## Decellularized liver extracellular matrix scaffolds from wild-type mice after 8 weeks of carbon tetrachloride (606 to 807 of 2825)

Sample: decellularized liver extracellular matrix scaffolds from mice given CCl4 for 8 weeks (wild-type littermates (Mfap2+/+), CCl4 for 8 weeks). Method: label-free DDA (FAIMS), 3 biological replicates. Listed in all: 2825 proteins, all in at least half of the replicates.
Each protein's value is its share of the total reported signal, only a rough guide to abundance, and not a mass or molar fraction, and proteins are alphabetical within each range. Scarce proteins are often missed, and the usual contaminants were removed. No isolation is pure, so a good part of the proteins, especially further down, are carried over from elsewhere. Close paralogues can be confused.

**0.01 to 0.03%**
Gene name	Accession	Description	Annotated in
Aacs	Q9D2R0	Acetoacetyl-CoA synthetase	cytoplasm and cytosol
Aars1	Q8BGQ7	Alanine--tRNA ligase, cytoplasmic	cytoplasm and nucleus
Abcc2	Q8VI47	ATP-binding cassette sub-family C member 2	apical cell membrane
Abcc6	Q9R1S7	ATP-binding cassette sub-family C member 6	basolateral cell membrane and basal cell membrane
Acat3	Q80X81	Acetyl-Coenzyme A acetyltransferase 3	
Acbd3	Q8BMP6	Golgi resident protein GCP60	Golgi and mitochondrion
Acsm1	Q91VA0	Acyl-coenzyme A synthetase ACSM1, mitochondrial	mitochondrion
Agrn	M0QWP1	Agrin	
Akr1d1	Q8VCX1	Aldo-keto reductase family 1 member D1	cytoplasm
Ap3m1	Q9JKC8	AP-3 complex subunit mu-1	Golgi and cytoplasmic vesicle membrane
Araf	P04627	Serine/threonine-protein kinase A-Raf	
Arf6	P62331	ADP-ribosylation factor 6	cytoplasm and cytosol
Arpc1b	Q9WV32	Actin-related protein 2/3 complex subunit 1B	cytoplasm and cytoskeleton
Ascc3	E9PZJ8	Activating signal cointegrator 1 complex subunit 3	nucleus and cytoplasm
Baiap2	B1AZ46	Brain-specific angiogenesis inhibitor 1-associated protein 2	
Bsg	K3W4Q8	Basigin	
Cbr4	Q91VT4	3-oxoacyl-[acyl-carrier-protein] reductase	mitochondrion
Ccs	Q9WU84	Copper chaperone for superoxide dismutase	cytoplasm
Clint1	Q5SUH7	Clathrin interactor 1	
Clpx	Q6P8N8	ATP-dependent Clp protease ATP-binding subunit clpX-like, mitochondrial	
Cnpy2	Q9QXT0	Protein canopy homolog 2	endoplasmic reticulum
Cobll1	B1AZ15	Cordon-bleu protein-like 1	
Col12a1	Q60847	Collagen alpha-1(XII) chain	secreted and extracellular space
Col18a1	E9QPX1	Collagen alpha-1(XVIII) chain	
Col4a3	Q9QZS0	Collagen alpha-3(IV) chain	secreted and extracellular space
Copb1	Q9JIF7	Coatomer subunit beta	cytoplasm and Golgi
Coro7	Q9D2V7	Coronin-7	Golgi and cytoplasmic vesicle
Cotl1	Q9CQI6	Coactosin-like protein	cytoplasm and cytoskeleton
Cpne3	Q8BT60	Copine-3	nucleus and cytoplasm
Csad	Q9DBE0	Cysteine sulfinic acid decarboxylase	
Csrp1	P97315	Cysteine and glycine-rich protein 1	nucleus
Cstf2	Q8BIQ5	Cleavage stimulation factor subunit 2	nucleus
Ctbp2	P56546	C-terminal-binding protein 2	nucleus and synapse
Ctsl	P06797	Procathepsin L	lysosome and apical cell membrane
Ctsz	Q9WUU7	Cathepsin Z	lysosome
Cyp3a13	Q64464	Cytochrome P450 3A13	endoplasmic reticulum and microsome membrane
Dazap1	Q9JII5	DAZ-associated protein 1	cytoplasm and nucleus
Dbt	P53395	Lipoamide acyltransferase component of branched-chain alpha-keto acid dehydrogenase complex, mitochondrial	mitochondrion
Ddx19a	Q61655	ATP-dependent RNA helicase DDX19A	cytoplasm and nucleus
Des	P31001	Desmin	cytoplasm and myofibril
Dhfr	P00375	Dihydrofolate reductase	mitochondrion and cytoplasm
Dhrs4	Q99LB2	Dehydrogenase/reductase SDR family member 4	peroxisome
Dld	O08749	Dihydrolipoyl dehydrogenase, mitochondrial	mitochondrion and nucleus
Dlg1	H7BWY4	Disks large homolog 1	
Dnaja2	Q9QYJ0	DnaJ homolog subfamily A member 2	membrane
Dnajc2	E9Q9H3	DnaJ homolog subfamily C member 2	
Dnm1l	Q8K1M6	Dynamin-1-like protein	cytoplasm and cytosol
Echdc2	Q3TLP5	Enoyl-CoA hydratase domain-containing protein 2, mitochondrial	mitochondrion
Eefsec	Q9JHW4	Selenocysteine-specific elongation factor	cytoplasm and nucleus
Eif3a	P23116	Eukaryotic translation initiation factor 3 subunit A	cytoplasm and cytoskeleton
Eif4b	Q8BGD9	Eukaryotic translation initiation factor 4B	
Entpd5	Q3TQC7	Ectonucleoside triphosphate diphosphohydrolase 5	
Ephx1	E9PWK1	Epoxide hydrolase	
Erh	G3UW85	Enhancer of rudimentary homolog	
Evl	P70429	Ena/VASP-like protein	cytoplasm and cytoskeleton
Fabp1	P12710	Fatty acid-binding protein, liver	cytoplasm
Fam136a	Q9CR98	Protein FAM136A	
Filip1l	E0CYH7	Filamin A-interacting protein 1-like	
Fkbp15	Q6P9Q6	FK506-binding protein 15	cytoplasm and cell projection
Fxr1	Q61584	RNA-binding protein FXR1	cytoplasm and cytoplasmic ribonucleoprotein granule
Fyco1	Q8VDC1	FYVE and coiled-coil domain-containing protein 1	cytoplasmic vesicle and autophagosome
Gigyf2	G3UYG6	GRB10-interacting GYF protein 2	
Glrx5	Q80Y14	Glutaredoxin-related protein 5, mitochondrial	mitochondrion
Gpd1l	Q3ULJ0	Glycerol-3-phosphate dehydrogenase 1-like protein	cytoplasm
Grb2	Q60631	Growth factor receptor-bound protein 2	nucleus and cytoplasm
Gsk3b	E9QAQ5	Glycogen synthase kinase-3 beta	
H1-4	P43274	Histone H1.4	nucleus and chromosome
H2-K1	P01901	H-2 class I histocompatibility antigen, K-B alpha chain	membrane
Hacl1	Q9QXE0	2-hydroxyacyl-CoA lyase 1	peroxisome
Hcfc1	Q61191	Host cell factor 1	nucleus and cytoplasm
Hint1	P70349	Adenosine 5'-monophosphoramidase HINT1	cytoplasm and nucleus
Hmgb1	P63158	High mobility group protein B1	nucleus and cytoplasm
Hnrnpa0	Q9CX86	Heterogeneous nuclear ribonucleoprotein A0	nucleus
Hnrnpa1	P49312	Heterogeneous nuclear ribonucleoprotein A1	nucleus and cytoplasm
Hnrnpll	Q921F4	Heterogeneous nuclear ribonucleoprotein L-like	
Hsd17b8	P50171	(3R)-3-hydroxyacyl-CoA dehydrogenase	mitochondrion
Idh1	O88844	Isocitrate dehydrogenase [NADP] cytoplasmic	cytoplasm and cytosol
Idh3a	A0A1L1STE6	Isocitrate dehydrogenase	
Idh3g	P70404	Isocitrate dehydrogenase [NAD] subunit gamma 1, mitochondrial	mitochondrion
Ighg2b	A0A0A6YVP0	Immunoglobulin heavy constant gamma 2B	
Ilk	O55222	Scaffold protein ILK	cell junction and focal adhesion
Ivd	Q9JHI5	Isovaleryl-CoA dehydrogenase, mitochondrial	mitochondrion
Jup	Q02257	Junction plakoglobin	cell junction and adherens junction
Kctd12	A0A0R4J2B2	BTB/POZ domain-containing protein KCTD12	
Keg1	Q9DCY0	Glycine N-acyltransferase-like protein Keg1	cytoplasm and cytoskeleton
Kif5b	Q61768	Kinesin-1 heavy chain	cytoplasm and cytoskeleton
Lamb1	E9QN70	Laminin subunit beta-1	
Lgmn	O89017	Legumain	lysosome
Lsm12	Q9D0R8	Protein LSM12	cytoplasm
Mapk3	Q63844	Mitogen-activated protein kinase 3	cytoplasm and nucleus
Mapkapk2	P49138	MAP kinase-activated protein kinase 2	cytoplasm and nucleus
Mat2a	Q3THS6	S-adenosylmethionine synthase isoform type-2	
Mbnl1	A0A0A6YWB0	Muscleblind-like protein 1	
Mccc1	Q99MR8	Methylcrotonoyl-CoA carboxylase subunit alpha, mitochondrial	mitochondrion
Mettl26	Q9DCS2	Methyltransferase-like 26	
Mmrn2	A6H6E2	Multimerin-2	secreted and extracellular space
Mocos	Q14CH1	Molybdenum cofactor sulfurase	
Mpp1	P70290	55 kDa erythrocyte membrane protein	cell membrane and cell projection
Mug1	P28665	Murinoglobulin-1	secreted
Nadk2	Q8C5H8	NAD kinase 2, mitochondrial	mitochondrion
Nat2	P50295	Arylamine N-acetyltransferase 2	cytoplasm
Ncf2	O70145	Neutrophil cytosol factor 2	cytoplasm
Ncf4	P97369	Neutrophil cytosol factor 4	cytoplasm and cytosol
Nherf1	P70441	Na(+)/H(+) exchange regulatory cofactor NHE-RF1	cytoplasm and apical cell membrane
Nos1ap	Q9D3A8	Carboxyl-terminal PDZ ligand of neuronal nitric oxide synthase protein	cell projection and filopodium
Nsfl1c	Q9CZ44	NSFL1 cofactor p47	nucleus and Golgi
Nsun2	Q1HFZ0	RNA cytosine C(5)-methyltransferase NSUN2	nucleus and nucleolus
Nudc	O35685	Nuclear migration protein nudC	cytoplasm and cytoskeleton
Numa1	E9Q7G0	Nuclear mitotic apparatus protein 1	nucleus and nucleoplasm
Osbp	Q3B7Z2	Oxysterol-binding protein 1	cytoplasm and cytosol
Otc	P11725	Ornithine transcarbamylase, mitochondrial	mitochondrion
Papln	B7ZN28	Papilin	
Pck1	Q9Z2V4	Phosphoenolpyruvate carboxykinase, cytosolic [GTP]	cytoplasm and cytosol
Pdap1	Q3UHX2	28 kDa heat- and acid-stable phosphoprotein	
Pdcd5	P56812	Programmed cell death protein 5	
Pdia5	Q921X9	Protein disulfide-isomerase A5	endoplasmic reticulum
Pdxdc1	A0A0R4J034	Pyridoxal-dependent decarboxylase domain-containing protein 1	
Pef1	Q8BFY6	Peflin	cytoplasm and endoplasmic reticulum
Pgam1	Q9DBJ1	Phosphoglycerate mutase 1	
Phb1	P67778	Prohibitin 1	mitochondrion and nucleus
Phlda1	Q62392	Pleckstrin homology-like domain family A member 1	cytoplasm and cytoplasmic vesicle
Phldb2	Q8K1N2	Pleckstrin homology-like domain family B member 2	cytoplasm and membrane
Pkp2	Q9CQ73	Plakophilin-2	nucleus and cell junction
Plin2	P43883	Perilipin-2	membrane and lipid droplet
Por	P37040	NADPH--cytochrome P450 reductase	endoplasmic reticulum
Ppa1	Q9D819	Inorganic pyrophosphatase	cytoplasm
Prpf3	Q922U1	U4/U6 small nuclear ribonucleoprotein Prp3	nucleus
Prrc2c	A0A0A0MQ79	Protein PRRC2C	
Psap	K3W4L3	Prosaposin	
Psme1	P97371	Proteasome activator complex subunit 1	
Ptbp3	G3UXA6	Polypyrimidine tract-binding protein 3	
Ptges3	D3Z7C6	Prostaglandin E synthase 3	
Ptgr3	Q8BGC4	Prostaglandin reductase-3	peroxisome
Puf60	Q3UEB3	Poly(U)-binding-splicing factor PUF60	nucleus
Pxn	F8VQ28	Paxillin	
Qsox1	Q8BND5	Sulfhydryl oxidase 1	Golgi and secreted
Rab2a	P53994	Ras-related protein Rab-2A	endoplasmic reticulum and melanosome
Rab7a	P51150	Ras-related protein Rab-7a	cytoplasmic vesicle and phagosome membrane
Rac2	Q05144	Ras-related C3 botulinum toxin substrate 2	cytoplasm and membrane
Rapgef4	Q9EQZ6	Rap guanine nucleotide exchange factor 4	cytoplasm and membrane
Rbm47	Q91WT8	RNA-binding protein 47	nucleus and cytoplasm
Rhoa	Q9QUI0	Transforming protein RhoA	cell membrane and cytoplasm
Rpl18	A0A1B0GQU8	60S ribosomal protein L18	
Rpl18a	A0A1D5RLW5	60S ribosomal protein L18a	
Rpl31	P62900	Large ribosomal subunit protein eL31	cytoplasm
Rpl5	P47962	Large ribosomal subunit protein uL18	cytoplasm and nucleus
Rpl7a	P12970	Large ribosomal subunit protein eL8	cytoplasm
Rpl8	P62918	Large ribosomal subunit protein uL2	cytoplasm
Rpl9-ps6	A0A140T8T4	60S ribosomal protein L9	
Rps13	Q921R2	40S ribosomal protein S13	
Rps19	D3YUT3	40S ribosomal protein S19	
Rps20	P60867	Small ribosomal subunit protein uS10	cytoplasm
Rps25	A0A1L1SQA8	40S ribosomal protein S25	
Rps6	P62754	Small ribosomal subunit protein eS6	cytoplasm and nucleus
Rps8	P62242	Small ribosomal subunit protein eS8	cytoplasm and membrane
S100a9	P31725	Protein S100-A9	secreted and cytoplasm
Sec23b	Q9D662	Protein transport protein Sec23B	cytoplasmic vesicle and copii-coated vesicle membrane
Septin2	P42208	Septin-2	cytoplasm and cytoskeleton
Serpinc1	P32261	Antithrombin-III	secreted and extracellular space
Sf3b2	Q3UJB0	Splicing factor 3B subunit 2	nucleus
Slc27a2	O35488	Long-chain fatty acid transport protein 2	endoplasmic reticulum and peroxisome
Snrnp200	Q6P4T2	U5 small nuclear ribonucleoprotein 200 kDa helicase	nucleus
Snrpa	Q62189	U1 small nuclear ribonucleoprotein A	nucleus
Snx2	Q9CWK8	Sorting nexin-2	early endosome membrane and cell projection
Snx3	Q78ZM0	Sorting nexin-3	
Sorbs1	A0A668KL65	Sorbin and SH3 domain-containing protein 1	
Sqor	Q9R112	Sulfide:quinone oxidoreductase, mitochondrial	mitochondrion
Sqstm1	Q64337	Sequestosome-1	cytoplasmic vesicle and autophagosome
Ssrp1	Q08943	FACT complex subunit SSRP1	nucleus and chromosome
St13	F8WJK8	Hsc70-interacting protein	
Stat6	P52633	Signal transducer and transcription activator 6	cytoplasm and nucleus
Stip1	Q60864	Stress-induced-phosphoprotein 1	cytoplasm and nucleus
Stk4	Q9JI11	Serine/threonine-protein kinase 4	cytoplasm and nucleus
Stx12	Q9ER00	Syntaxin-12	endosome membrane and Golgi
Stx4	P70452	Syntaxin-4	cell membrane and cell projection
Supt16	G3X956	FACT complex subunit	
Taok3	Q8BYC6	Serine/threonine-protein kinase TAO3	cytoplasm and cell membrane
Tax1bp1	Q3UKC1	Tax1-binding protein 1 homolog	cytoplasm and mitochondrion
Tcerg1	Q8CGF7	Transcription elongation regulator 1	nucleus
Tnc	Q80YX1	Tenascin	secreted and extracellular space
Tnpo1	Q8BFY9	Transportin-1	cytoplasm and nucleus
Tnxb	A0A5F8MPH8	Tenascin XB	
Tollip	Q9QZ06	Toll-interacting protein	cytoplasm and endosome
Trim28	Q62318	Transcription intermediary factor 1-beta	nucleus
U2af2	P26369	Splicing factor U2AF 65 kDa subunit	nucleus
U2surp	Q6NV83	U2 snRNP-associated SURP motif-containing protein	nucleus
Uba2	Q9Z1F9	SUMO-activating enzyme subunit 2	cytoplasm and nucleus
Ubap2	Q91VX2	Ubiquitin-associated protein 2	nucleus and chromosome
Ube2m	P61082	NEDD8-conjugating enzyme Ubc12	
Ugt2b5	Q8K169	UDP-glucuronosyltransferase	
Urad	Q283N4	2-oxo-4-hydroxy-4-carboxy-5-ureidoimidazoline decarboxylase	peroxisome
Urah	Q9CRB3	5-hydroxyisourate hydrolase	peroxisome
Uroc1	Q3UEL5	Imidazolonepropionate hydrolase	
Uso1	Q9Z1Z0	General vesicular transport factor p115	cytoplasm and cytosol
Vars	G3UY93	Valyl-tRNA synthetase	
Vcl	Q64727	Vinculin	cell membrane and cell junction
Vps26a	P40336	Vacuolar protein sorting-associated protein 26A	cytoplasm and endosome membrane
Vps4b	P46467	Vacuolar protein sorting-associated protein 4B	late endosome membrane
Vwa5a	Q99KC8	von Willebrand factor A domain-containing protein 5A	
Wdr11	G5E8J3	WD repeat-containing protein 11	
Zbed5	D3Z5B1	Zinc finger, BED type-containing 5	
Znf207	Q9JMD0	BUB3-interacting and GLEBS motif-containing protein ZNF207	nucleus and chromosome